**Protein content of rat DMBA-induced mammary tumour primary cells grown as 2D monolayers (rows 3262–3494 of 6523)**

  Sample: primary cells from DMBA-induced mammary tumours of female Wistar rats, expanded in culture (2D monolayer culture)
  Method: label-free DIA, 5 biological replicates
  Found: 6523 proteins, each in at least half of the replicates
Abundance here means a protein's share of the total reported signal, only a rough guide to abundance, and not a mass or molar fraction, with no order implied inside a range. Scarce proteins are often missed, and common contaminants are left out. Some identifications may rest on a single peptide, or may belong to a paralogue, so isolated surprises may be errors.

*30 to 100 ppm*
  Aasdhppt (L-aminoadipate-semialdehyde dehydrogenase-phosphopantetheinyl transferase) [B2RYJ4]
  Abcb7 (Iron-sulfur clusters transporter ABCB7, mitochondrial) [Q704E8]
  Agl (Glycogen debranching enzyme) [D4AEH9]
  Angpt4 (Angiopoietin 4) [D3ZR43]
  Ap1s1 (AP complex subunit sigma) [M0RD05]
  Apbb2 (Amyloid beta precursor protein binding family B member 2) [A0A8I6A9I8]
  Arfrp1 (ADP-ribosylation factor-related protein 1) [Q63055]
  Brk1 (BRICK1 subunit of SCAR/WAVE actin nucleating complex) [D3ZUP5]
  Cd1d (Antigen-presenting glycoprotein CD1d) [Q63493]
  Cfap36 (Cilia- and flagella-associated protein 36) [Q4V8E4]
  Cfap410 (Cilia and flagella associated protein 410) [Q5RKG5]
  Cisd3 (CDGSH iron sulfur domain 3) [D3ZV37]
  Cmtr1 (Cap-specific mRNA (nucleoside-2'-O-)-methyltransferase 1) [Q5U2Z5]
  Col15a1 (Collagen type XV alpha 1 chain) [A0A0G2JV12]
  Cpsf3 (Cleavage and polyadenylation specific factor 3) [G3V6W7]
  Cpsf7 (Cleavage and polyadenylation specificity factor subunit 7) [Q5XI29]
  Cstf1 (Cleavage stimulation factor subunit 1) [Q5BJQ6]
  Dhx9 (RNA helicase) [A0A8I6ABZ7]
  Dkk3 (Dickkopf WNT signaling pathway inhibitor 3) [B1H219]
  Dnajc1 (DnaJ heat shock protein family (Hsp40) member C1) [F1LVX1]
  Dock6 (Dedicator of cytokinesis 6) [A0A8I6ANH8]
  Eef2k (Eukaryotic elongation factor 2 kinase) [P70531]
  ENSRNOG00000066358 (Nuclear export mediator factor) [A0A8I6GHU4]
  Entpd5 (Ectonucleoside triphosphate diphosphohydrolase 5) [Q6P6S9]
  Epn2 (Epsin-2) [Q9Z1Z3]
  Epn3/Epn1 (Epsin-3) [Q4V882]
  Eps8 (Epidermal growth factor receptor kinase substrate 8) [F1M3L7]
  Exoc8 (Exocyst complex component 8) [O54924]
  Fbxo6 (F-box only protein 6) [Q923V4]
  Glce (heparosan-N-sulfate-glucuronate 5-epimerase) [D3ZIK0]
  Gpsm1 (G-protein-signaling modulator 1) [Q9R080]
  Gsta4 (Glutathione S-transferase alpha-4) [P14942]
  H6pd (Hexose-6-phosphate dehydrogenase (glucose 1-dehydrogenase)) [A0A8I6ANS1]
  Hagh (Hydroxyacylglutathione hydrolase, mitochondrial) [O35952]
  Hccs (Holocytochrome c-type synthase) [D3ZL85]
  Htra2 (HtrA serine peptidase 2) [B0BNB9]
  Ints13 (Integrator complex subunit 13) [D4A6N9]
  Iqsec1 (IQ motif and SEC7 domain-containing protein 1) [A0A0G2JUG7]
  Isyna1 (Inositol-3-phosphate synthase 1) [Q6AYK3]
  Jak1 (Tyrosine-protein kinase) [A0A8I6AM23]
  Lrba (LPS responsive beige-like anchor protein) [A0A0G2JYR4]
  Mnd1 (Meiotic nuclear division protein 1 homolog) [F1LWN6]
  Morf4l2 (Mortality factor 4-like protein 2) [Q6QI89]
  Mrfap1 (MORF4 family-associated protein 1) [Q5M820]
  Mrpl28 (39S ribosomal protein L28, mitochondrial) [D3ZJY1]
  Mrps2 (Mitochondrial ribosomal protein S2) [D3ZY44]
  Mta1 (Metastasis-associated protein MTA1) [Q62599]
  Mvk (Mevalonate kinase) [P17256]
  Nat9 (N-acetyltransferase 9) [F7FH79]
  Ndufaf1 (Complex I intermediate-associated protein 30, mitochondrial) [F1LWG4]
  Nle1 (Notchless protein homolog 1) [F7FIP9]
  Nufip2 (Nuclear FMR1 interacting protein 2) [A0A8I5ZQZ1]
  Nup54 (Nuclear pore complex protein Nup54) [P70582]
  Ostm1 (Osteoclastogenesis associated transmembrane protein 1) [A0A8J8Y8J8]
  Parl (Presenilin-associated rhomboid-like protein, mitochondrial) [Q3B8P0]
  Pdf (Peptide deformylase) [F1LVY9]
  Peds1 (Plasmanylethanolamine desaturase 1) [A0A0G2KB37]
  Phyhd1 (Phytanoyl-CoA dioxygenase domain-containing protein 1) [Q5BJP9]
  Pik3c3 (Phosphatidylinositol 3-kinase catalytic subunit type 3) [O88763]
  Pnn (Pinin) [D3ZAY8]
  Psme4 (Proteasome activator subunit 4) [A0A0G2K9R9]
  Rab9a (Ras-related protein Rab-9A) [Q99P75]
  Rad21 (RAD21 cohesin complex component) [Q4KLH7]
  Rbm17 (Splicing factor 45) [Q6AY02]
  Rfk (riboflavin kinase) [Q6AYA7]
  Safb (Scaffold attachment factor B1) [O88453]
  Scarf2 (Scavenger receptor class F, member 2) [D3ZBQ5]
  Scd2 (Stearoyl-CoA desaturase 2) [Q6P7B9]
  Sgcb (Beta-sarcoglycan) [D4A5E5]
  Sgpp1 (Sphingosine-1-phosphate phosphatase 1) [Q99P55]
  Sil1 (Nucleotide exchange factor SIL1) [Q6P6S4]
  Sirt2 (NAD-dependent protein deacetylase sirtuin-2) [Q5RJQ4]
  Slc12a9 (Solute carrier family 12 member 9) [Q66HR0]
  Smap1 (Small ArfGAP 1) [A0A8I6AHW7]
  Smarcc1 (SWI/SNF related, matrix associated, actin dependent regulator of chromatin, subfamily c, member 1) [A0A8I6AMA8]
  Stambpl1 (STAM binding protein-like 1) [M0RA63]
  Stk38 (Serine/threonine kinase 38) [A0A8I5ZLY4]
  Synj1 (Synaptojanin-1) [Q62910]
  Taok1/Taok2 (Serine/threonine-protein kinase TAO1) [O88664]
  Tapt1 (Transmembrane anterior posterior transformation 1) [D4A533]
  Tbc1d17 (TBC1 domain family, member 17) [B1H264]
  Timp1 (Metalloproteinase inhibitor 1) [P30120]
  Tnpo2 (Transportin 2) [D3ZER6]
  Tra2a (Transformer 2 alpha homolog) [A0A8J8Y9E0]
  Ttyh2 (Protein tweety homolog) [D4A4P8]
  Ube3c (HECT-type E3 ubiquitin transferase) [D3ZHB7]
  Unc119 (Protein unc-119 homolog A) [Q62885]
  Uqcc1 (Ubiquinol-cytochrome c reductase complex assembly factor 1) [Q32Q54]
  Vps37c (VPS37C subunit of ESCRT-I) [B5DFF4]
  Wdr12 (Ribosome biogenesis protein WDR12) [P61480]
  Zbtb7a (Zinc finger and BTB domain-containing protein 7A) [Q9QZ48]
  Znf622 (Cytoplasmic 60S subunit biogenesis factor ZNF622) [Q7TM96]

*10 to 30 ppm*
  Abcc4 (ATP-binding cassette subfamily C member 4) [F1M3J4]
  Accs (1-aminocyclopropane-1-carboxylate synthase) [A0A8J8YIP6]
  Akt1s1 (AKT1 substrate 1) [A0A8I5ZRQ9]
  Ankrd17 (Ankyrin repeat domain 17) [A0A8I6AAR9]
  Apol9a (Apolipoprotein L 9a) [Q5XIB6]
  Armt1 (Damage-control phosphatase ARMT1) [Q6AYT5]
  Arpc1a (Actin-related protein 2/3 complex subunit 1A) [Q99PD4]
  Atn1 (Atrophin-1) [P54258]
  Atpaf2 (ATP synthase mitochondrial F1 complex assembly factor 2) [A0A8I6A7S3]
  Aup1 (Lipid droplet-regulating VLDL assembly factor AUP1) [A1L134]
  Bles03 (UPF0696 protein C11orf68 homolog) [Q566Q8]
  Bloc1s3 (Biogenesis of lysosome-related organelles complex 1 subunit 3) [D4A3V6]
  Borcs6 (BLOC-1-related complex subunit 6) [Q66H43]
  Brcc3 (Lys-63-specific deubiquitinase BRCC36) [B2RYM5]
  Camsap1 (Calmodulin-regulated spectrin-associated protein 1) [D3Z8E6]
  Cc2d1b (Coiled-coil and C2 domain-containing protein 1B) [Q5FVK6]
  Cdc42bpb (Serine/threonine-protein kinase MRCK beta) [Q7TT49]
  Cks1b (Cyclin-dependent kinases regulatory subunit) [F1M990]
  Commd2 (COMM domain containing 2) [D3ZLN7]
  Cpsf1 (Cleavage and polyadenylation specific factor 1) [A0A0G2JYV2]
  Cpsf2 (Cleavage and polyadenylation specificity factor subunit 2) [D3Z9E6]
  Cpt1a (Carnitine O-palmitoyltransferase 1, liver isoform) [P32198]
  Ctsf (Cathepsin F) [Q499S6]
  Dennd4c (DENN domain containing 4C) [A0A0G2K089]
  Dguok (Deoxyguanosine kinase) [D3ZDE4]
  Diaph2 (Diaphanous-related formin 2) [A0A8I5ZLR9]
  Dnaaf5 (Dynein, axonemal, assembly factor 5) [G3V943]
  Efemp2 (EGF containing fibulin extracellular matrix protein 2) [A0A8I5Y8F2]
  Elf1 (E74 like ETS transcription factor 1) [G3V9V2]
  Elp2 (Elongator complex protein 2) [Q496Z0]
  Emilin1 (Elastin microfibril interfacer 1) [D3Z9E1]
  Ensa (Alpha-endosulfine) [P60841]
  ENSRNOG00000064251 (Lactate/malate dehydrogenase N-terminal domain-containing protein) [A0A8I6GAC3]
  ENSRNOG00000066477 (N-alpha-acetyltransferase 50) [A0A8I6B1S7]
  Exosc2 (Ribosomal RNA-processing protein 4) [D3ZBP3]
  Fcgrt (IgG receptor FcRn large subunit p51) [P13599]
  Fdx2 (Ferredoxin 2) [D4A8N2]
  Fkbp15 (peptidylprolyl isomerase) [A0A8I6A7U0]
  Gabarap/Gabarapl1/Gabarapl2 (Gamma-aminobutyric acid receptor-associated protein) [P60517]
  Gak (Cyclin-G-associated kinase) [P97874]
  Gatad2b (GATA zinc finger domain containing 2B) [Q4V8E1]
  Golph3 (Golgi phosphoprotein 3) [Q9ERE4]
  Gorab (RAB6-interacting golgin) [B1H222]
  Gphn (Gephyrin) [Q03555]
  Gsk3a (Glycogen synthase kinase-3 alpha) [P18265]
  Gtf2e1 (General transcription factor IIE subunit 1) [G3V992]
  Hectd1 (E3 ubiquitin-protein ligase) [D3ZLS5]
  Hgsnat (Heparan-alpha-glucosaminide N-acetyltransferase) [A0A8I6AE78]
  Hk3 (Hexokinase-3) [P27926]
  Hspa13 (Heat shock 70 kDa protein 13) [O35162]
  Irak4 (Interleukin-1 receptor-associated kinase 4) [A0A8I6G1H3]
  Irf3 (Interferon regulatory factor 3) [F7EXX5]
  Jam3 (Junctional adhesion molecule C) [Q68FQ2]
  Klc2 (Kinesin light chain) [A0A8I5Y868]
  Lage3 (Uncharacterized protein) [D3ZPW6]
  Lman2l (Lectin, mannose-binding 2-like) [A0A8I6G604]
  Loxl1 (Lysyl oxidase homolog) [Q5FWS5]
  Lrrc8c (Volume-regulated anion channel subunit LRRC8C) [Q498T9]
  Lyrm4 (LYR motif containing 4) [D3ZYM7]
  Mcee (Methylmalonyl CoA epimerase) [A0A8I5YC26]
  Mcub (Calcium uniporter regulatory subunit MCUb) [F1LUQ0]
  Med30 (Mediator of RNA polymerase II transcription subunit 30) [A0A0G2JWW8]
  Mest (Mesoderm-specific transcript homolog protein) [Q6P5P5]
  Mgarp (Mitochondria-localized glutamic acid-rich protein) [D4A4W7]
  Mrpl23 (Large ribosomal subunit protein uL23m) [Q63750]
  Mrps28 (Mitochondrial ribosomal protein S28) [A0A8I6AH21]
  Mrps31 (Small ribosomal subunit protein mS31) [B0BN56]
  Mtmr6 (Phosphatidylinositol-3,5-bisphosphate 3-phosphatase MTMR6) [A0A0G2JXT6]
  Mvb12a (Multivesicular body subunit 12A) [Q6P777]
  Mxra8 (Matrix remodeling-associated protein 8) [Q5XI43]
  Nanp (N-acylneuraminate-9-phosphatase) [Q5M969]
  Naxd (ATP-dependent (S)-NAD(P)H-hydrate dehydratase) [D4AAT7]
  Ncbp2 (Nuclear cap-binding protein subunit 2) [B1WC40]
  Ndufs8 (NADH dehydrogenase [ubiquinone] iron-sulfur protein 8, mitochondrial) [A0A8I6AL00]
  Nectin2 (Nectin cell adhesion molecule 2) [Q5FVC5]
  Nelfa (Negative elongation factor complex member A) [F7FPZ3]
  Nfkb2 (Nuclear factor kappa B subunit 2) [Q5U2Z4]
  Nherf2 (Na(+)/H(+) exchange regulatory cofactor NHE-RF2) [Q920G2]
  Nid2 (Nidogen-2) [B5DFC9]
  Nop2 (NOP2 nucleolar protein) [D4ACW1]
  Nub1 (Negative regulator of ubiquitin-like proteins 1) [A0A8I5Y4X4]
  Osbpl9 (Oxysterol-binding protein) [F1LRE5]
  Pcyox1l (Pcyox1l protein) [B5DEI0]
  Pdlim4 (PDZ and LIM domain protein 4) [P36202]
  Pggt1b (Geranylgeranyl transferase type-1 subunit beta) [P53610]
  Pik3r1 (Phosphatidylinositol 3-kinase regulatory subunit alpha) [Q63787]
  Pmm1 (Phosphomannomutase) [Q5RK25]
  Polb (DNA polymerase beta) [P06766]
  Pomp (Proteasome maturation protein) [A0A8I5ZXX9]
  Ppp6r3 (Protein phosphatase 6, regulatory subunit 3) [D3ZBT9]
  Prkd2/Prkd1 (Serine/threonine-protein kinase D2) [Q5XIS9]
  Prpf31 (U4/U6 small nuclear ribonucleoprotein Prp31) [A0A8I6GLQ3]
  Ptpn2 (Tyrosine-protein phosphatase non-receptor type 2) [P35233]
  Rad51 (DNA repair protein RAD51 homolog) [B5DF04]
  Rbm27 (RNA binding motif protein 27) [A0A8I5ZS16]
  Rcc1 (Regulator of chromosome condensation 1) [B1H227]
  Rnf123 (E3 ubiquitin-protein ligase RNF123) [D3ZXK7]
  Rnf14 (RBR-type E3 ubiquitin transferase) [Q3ZAU6]
  Rnps1 (RNA-binding protein with serine-rich domain 1) [Q6AYK1]
  Rpa3 (Replication protein A3) [D4A845]
  Sart1 (U4/U6.U5 tri-snRNP-associated protein 1) [Q5XIW8]
  Scrib (Scribble planar cell polarity protein) [D3ZWS0]
  Scrn2 (Secernin-2) [Q6AYR8]
  Sema3c (Semaphorin-3C) [F7FHT4]
  Sf3a3 (Splicing factor 3a, subunit 3) [Q4KLI7]
  Sf3b5 (Splicing factor 3B subunit 5) [D4A5T1]
  Slc12a7 (Solute carrier family 12 member 7) [Q5RK27]
  Slc39a6 (Zinc transporter ZIP6) [Q4V887]
  Smarce1 (SWI/SNF-related matrix-associated actin-dependent regulator of chromatin subfamily E member 1) [Q56A18]
  Smc1a (Structural maintenance of chromosomes protein 1A) [Q9Z1M9]
  Smndc1 (Survival of motor neuron-related-splicing factor 30) [Q4QQU6]
  Sntb1 (Syntrophin, beta 1) [D3ZWC6]
  Sos1 (SOS Ras/Rac guanine nucleotide exchange factor 1) [D4A3T0]
  Stk26 (Protein kinase domain-containing protein) [A0A8I6GBQ0]
  Sts (Steryl-sulfatase) [P15589]
  Taco1 (Translational activator of cytochrome c oxidase 1) [B2RYT9]
  Tatdn3 (TatD DNase domain containing 3) [M0R5U3]
  Tep1 (Telomerase protein component 1) [O08653]
  Tex2 (Testis expressed 2) [G3V9L1]
  Tfcp2 (Transcription factor CP2) [D3ZHA6]
  Tmem119 (Transmembrane protein 119) [F6T7Z2]
  Tmem126a (Transmembrane protein 126A) [Q5HZA9]
  Tmf1 (TATA element modulatory factor 1) [A0A0G2JZ48]
  Trappc5 (Trafficking protein particle complex subunit 5) [B0BNE3]
  Trappc8 (Trafficking protein particle complex subunit 8) [F1M9W9]
  Trip12 (E3 ubiquitin-protein ligase TRIP12) [F1LP64]
  Trnt1 (tRNA nucleotidyl transferase 1) [A0A8I5ZQ33]
  Ttc39b (Tetratricopeptide repeat protein 39B) [D3ZC96]
  Ttc7a (Tetratricopeptide repeat domain 7A) [A0A8I5ZS78]
  Txlna (Taxilin alpha) [B2GV14]
  Txnip (Thioredoxin-interacting protein) [Q5M7W1]
  Ubr7 (Ubiquitin protein ligase E3 component n-recognin 7) [A0A8I5ZQV0]
  Usp9y (ubiquitinyl hydrolase 1) [A0A0G2JZU8]
  Vps18 (Vacuolar protein sorting-associated protein 18 homolog) [B5DFJ4]
  Vps26c (VPS26 endosomal protein sorting factor C) [E9PU42]
  Vps39 (VPS39 subunit of HOPS complex) [A0A0G2KA50]
  Washc1 (WASH complex subunit 1) [B2RYF7]
  Wipi1 (WD repeat domain, phosphoinositide interacting 1) [A0A8L2Q1U4]
  Xrcc4 (X-ray repair cross complementing 4) [A0A8I5Y5Z6]
  Zfp36l1 (mRNA decay activator protein ZFP36L1) [P17431]
  Zfr (Zinc finger RNA-binding protein) [Q562A2]